# Mus musculus Polr1e – DNA-directed RNA polymerase I subunit RPA49 [Q8K202]

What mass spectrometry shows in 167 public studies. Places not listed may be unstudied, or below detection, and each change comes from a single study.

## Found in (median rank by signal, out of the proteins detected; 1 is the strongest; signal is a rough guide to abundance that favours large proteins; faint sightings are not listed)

• immortalized macrophages; #220 of 4900 (1 study)
• ML-1 cells; #1600 of 7000 (1 study)
• E0771 cells; #1500 of 6000 (1 study)
• Pfa1 cells; #1400 of 4100 (1 study)
• embryonic cerebral cortex; #1700 of 5300 (1 study)
• Neuro-2a cells; #2000 of 6900 (3 studies, 1500 to 3200)
• pluripotent stem cells; #2000 of 7000 (1 study)
• hepatoma cells; #2300 of 8600 (1 study)
• Hoxb8 progenitor cells; #1900 of 4800 (1 study)
• embryo; #2200 of 5700 (1 study)
• MH22a cells; #2300 of 6300 (1 study)
• embryonic stem cells; #2100 of 5100 (22 studies, middle half 1800 to 2500)
• Ba/F3 cells; #2100 of 5300 (2 studies, 1700 to 2600)
• anterior presomitic mesoderm; #2500 of 7500 (1 study)
• activated B cells; #2600 of 7800 (2 studies, 2000 to 3200)
• head; #2200 of 5800 (1 study)
• Th2 cells; #2500 of 7200 (2 studies)
• naive CD4+ T cells; #2000 of 4500 (1 study)
• immortalized bone marrow-derived macrophages; #2200 of 5100 (3 studies, 1900 to 2600)
• cytotoxic T cells; #2500 of 6600 (5 studies, 2200 to 2900)
• muscle satellite cells; #1600 of 2700 (1 study)
• B16-F10 cells; #2700 of 7400 (1 study)
• BMA3.1A7 cells; #2400 of 5500 (1 study)
• activated CD4+ T cells; #2200 of 4600 (2 studies, 2000 to 2300)
• somites; #2800 of 7500 (1 study)
• BV-2 cells; #2700 of 7100 (2 studies, 2100 to 3200)
• LLC cells; #2400 of 5500 (1 study)
• blood progenitor cells; #2900 of 8300 (1 study)
• posterior presomitic mesoderm; #2800 of 7400 (1 study)
• pancreatic cancer organoids; #2300 of 5100 (1 study)
• LM3 cells; #2500 of 5800 (1 study)
• Hepa 1-6 cells; #2900 of 7800 (1 study)
• N9 microglia; #2700 of 6300 (1 study)
• MEF cells; #2400 of 5100 (1 study)
• CD8+ T cells; #2800 of 6700 (11 studies, middle half 2100 to 3100)
• CGR8 cells; #2600 of 6000 (1 study)
• preCFU-E bone marrow progenitors; #2300 of 4400 (1 study)
• Th17 cells; #2700 of 6000 (1 study)
• gastruloids; #2500 of 5000 (1 study)
• C2C12 cells; #2700 of 6100 (2 studies, 2100 to 3400)
• embryonic fibroblasts; #2900 of 6700 (14 studies, middle half 2400 to 3700)
• J774A.1 cells; #2900 of 5900 (1 study)
• retinal progenitor cells; #2600 of 4700 (1 study)
• NSC-34 cells; #3000 of 6300 (1 study)
• CD4+ T cells; #3200 of 7100 (6 studies, 2600 to 3500)
• KP-1 cells; #2300 of 3600 (1 study)
• IMG microglial cells; #3400 of 7700 (2 studies, 3200 to 3600)
• T-cell blasts; #2500 of 4100 (1 study)
• B cells; #3200 of 6800 (2 studies, 2800 to 3600)
• blastocyst; #2600 of 4400 (3 studies, 2600 to 2900)
• preMegE bone marrow progenitors; #2600 of 4200 (1 study)
• lymph node T cells; #3400 of 7000 (1 study)
• KPK cells; #2500 of 3700 (1 study)
• NIH-3T3 cells; #3100 of 5700 (5 studies, 110 to 4400)
• T cells; #3400 of 6800 (2 studies, 3100 to 3700)
• primary myoblasts; #2700 of 4100 (1 study)
• spermatogonia; #3200 of 5900 (2 studies, 2700 to 3800)
• microglia; #3600 of 7000 (1 study)
• lung adenocarcinoma cells; #3200 of 5500 (1 study)
• MutuDC cells; #3500 of 6400 (1 study)
• colon epithelial cells; #3500 of 6200 (2 studies, 3100 to 3900)
• RAW264.7 cells; #3200 of 5300 (3 studies, 3200 to 3300)
• embryo head; #3900 of 7400 (1 study)
• intestinal organoids; #3100 of 4600 (1 study)
• spermatocytes; #3900 of 7000 (1 study)
• small cell lung cancer cells; #3600 of 5700 (1 study)
• muscle stem cells; #4000 of 6900 (1 study)
• bEnd.3 cells; #3600 of 5600 (1 study)
• thymus; #4300 of 7900 (2 studies, 3600 to 4900)
• ovary; #4300 of 7900 (1 study)
• bone marrow inflammatory monocytes; #4000 of 6700 (1 study)
• pancreatic epithelial cells; #3600 of 5400 (1 study)
• kidney; #4100 of 6800 (1 study)
• bone marrow-derived macrophages; #4200 of 7000 (2 studies, 3200 to 5200)
• pelvis; #4000 of 6100 (1 study)
• tenocytes; #4000 of 6200 (1 study)
• spleen; #4700 of 8100 (5 studies, 1900 to 5800)
• fibroblasts; #4700 of 7900 (1 study)
• cardiac outflow tract; #4200 of 6200 (1 study)
• liver; #4300 of 6500 (5 studies, 2000 to 6200)
• hepatocytes; #4600 of 7100 (2 studies, 4300 to 5000)
• round spermatids; #4700 of 7000 (1 study)
• hematopoietic progenitor cells; #4500 of 6600 (1 study)
• cortical astrocytes; #4600 of 6500 (1 study)
• pancreatic cancer cells; #4800 of 7100 (1 study)
• spinal cord stem cell cultures; #5000 of 7700 (1 study)
• spinal cord macrophages; #5600 of 8400 (1 study)

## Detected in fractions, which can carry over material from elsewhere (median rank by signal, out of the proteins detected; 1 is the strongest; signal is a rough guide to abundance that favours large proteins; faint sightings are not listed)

• pluripotent stem cells, chromatin; #720 of 5600 (1 study)
• embryonic stem cells, nucleus; #740 of 4900 (2 studies, 390 to 1100)
• C2C12 cells, nucleus; #880 of 5800 (1 study)
• embryonic stem cells, nuclear extract; #730 of 3200 (2 studies, 710 to 740)
• embryonic stem cells, chromatin; #830 of 3500 (5 studies, 740 to 930)
• early differentiated embryonic stem cells, chromatin; #1200 of 4200 (1 study)

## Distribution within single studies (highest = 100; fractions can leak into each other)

• blastocyst 100, morula 62, 8-cell embryo 62, 4-cell embryo 43, down to late 2-cell embryo 17
• BV-2 cells 100, microglia 66, cultured microglia 12
• liver 100
• fractions of neural stem cells: nucleus 100, whole 30, cytosol 25

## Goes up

• LPS + IL-4 stimulation vs naive, in primary B cells from mouse lymph nodes, activated in culture: 4-fold (n=3)
• activated vs naive, in primary B cells from mouse lymph nodes: 2.4-fold (n=3)
• LPS and IL-4 (24 h) vs naive, in CD19+ B cells sorted from lymph nodes of adult C57BL/6 mice: 2.1-fold (n=3)
• anti-CD40 (40 h) vs naive, in B cells purified from lymph nodes of adult C57BL/6 mice: 2.1-fold (n=3)
• anti-CD40 + IL-4 (40 h) vs naive, in B cells purified from lymph nodes of adult C57BL/6 mice: 3-fold (n=3)
• anti-IgM (40 h) vs naive, in B cells purified from lymph nodes of adult C57BL/6 mice: 3.1-fold (n=3)
• anti-IgM + anti-CD40 (40 h) vs naive, in B cells purified from lymph nodes of adult C57BL/6 mice: 3.8-fold (n=3); this study has 2 more such comparisons
• blastocyst vs full-grown oocyte, in blastocysts from C57BL/6J female x PWK/PhJ male mice, cultured in vitro from 8-cell embryos vs full-grown oocytes of C57BL/6J female mice: quantified only in Blastocyst (n=2)
• CD3/CD28 activation for 48 h vs non-stimulated, empty vector, in primary CD4+ T cells from mice transduced with an empty vector: 1.6-fold (n=4)
• wild-type C. rodentium-attached cells (6 dpi) vs uninfected, in EpCAM+ colonic epithelial cells sorted from distal colon of C57BL/6 mice: 1.9-fold (n=3)
• CRM12 C. rodentium-attached cells (6 dpi) vs uninfected, in EpCAM+ colonic epithelial cells sorted from distal colon of C57BL/6 mice: 2-fold (n=3)
• CYLD-deficient vs wild-type, day 3 of reprogramming, in mouse embryonic fibroblasts and early iPSC colonies during reprogramming with Yamanaka factors: 1.5-fold (n=3)
• CYLD-deficient vs wild-type, day 4 of reprogramming, in mouse embryonic fibroblasts and early iPSC colonies during reprogramming with Yamanaka factors: 2.3-fold (n=3)
• day 3 vs day 0 of reprogramming, wild-type, in mouse embryonic fibroblasts and early iPSC colonies during reprogramming with Yamanaka factors: 2.2-fold (n=3)
• day 3 vs day 0 of reprogramming, CYLD-deficient, in mouse embryonic fibroblasts and early iPSC colonies during reprogramming with Yamanaka factors: 1.6-fold (n=3)
• wild-type Citrobacter rodentium infection vs uninfected, in intestinal epithelial cells isolated from the colon of mice: 2.2-fold (n=2)
• late 2-cell embryo vs late 1-cell embryo, in mouse oocytes and preimplantation embryos: quantified only in late 2-cell (n=3)
• low arginine vs normal arginine medium, both with DMSO, in mouse MBEC4 brain microvascular endothelial cells: 1.7-fold (n=3)
• low arginine vs normal arginine medium, both with GCN2iB, in mouse MBEC4 brain microvascular endothelial cells: 1.7-fold (n=3)
• 24 h 2D culture of primary hepatocytes vs whole liver, in primary hepatocytes isolated from liver of adult male C57BL/6NTac mice and 2D-cultured vs liver of adult male C57BL/6NTac mice: quantified only in Cultured 24 h (n=8)

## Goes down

• Myc knockout vs control, in splenic follicular B cells from mice, sorted and activated in culture with anti-IgM and IL-4 for 24 h: 1.6-fold (n=3)
• Compound 27 Elovl1 inhibitor (5 days) vs vehicle, in cytoplasmic fraction of bone marrow cells from INR leukemic mice co-cultured with bone marrow endothelial cells: 1.5-fold (n=3)
• Zbed6 knockout vs wild type, in C2C12 mouse myoblast cells: 1.7-fold
• C. rodentium-attached vs non-attached cells, wild-type infection at 6 dpi, in EpCAM+ colonic epithelial cells sorted from distal colon of C57BL/6 mice: 1.6-fold (n=3)
• day 4 neutrophils vs day 0 progenitors, control cells, in neutrophils differentiated from mouse Hoxb8 cells for 4 days vs mouse Hoxb8 cell-derived progenitors, before differentiation: quantified only in d0 control (n=3)
• differentiated enterocyte-like state (Wnt inhibition with IWP-2) vs crypt-like state (Wnt stimulation with CHIR99021), in mini-gut organoids grown from mouse Lgr5+ intestinal stem cells in Matrigel: 3-fold (n=3)
• differentiated (Wnt inhibition, IWP-2) vs crypt-like (Wnt stimulation, CHIR99021), in mini-gut organoids grown in Matrigel from mouse Lgr5+ intestinal stem cells: 2.9-fold (n=3)
• 4 weeks vs 1 week of age, in kidney of C57BL/6J mice: 1.6-fold (n=10)
• Neisseria OMVs (50 µg/mL, 24 h) vs PBS, in mouse macrophages in culture: 1.7-fold (n=3)
• postnatal day 5 vs day 2, in oocytes isolated from mouse ovaries: 4-fold (n=6)

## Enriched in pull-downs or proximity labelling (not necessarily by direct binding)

• Biotin-pd7SK pull-down vs scrambled Biotin-scr control, in streptavidin pull-downs with biotinylated RNA oligonucleotides from lysate of mouse NSC-34 cells: 18-fold (n=3)
• EED pull-down from wild-type vs Eed knockout cells, in anti-EED pull-downs from mouse trophoblast stem cells: 3.2-fold (n=3)

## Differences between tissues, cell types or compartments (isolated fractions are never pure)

• nuclear extract vs cytosolic fraction, in fractions of E14 mouse embryonic stem cells: 4.2-fold higher (n=2)
• nucleus vs whole cell input, in mouse neural stem cells: 3.3-fold higher (n=4)
• nucleus vs cytosol, in mouse neural stem cells: 3.9-fold higher (n=4)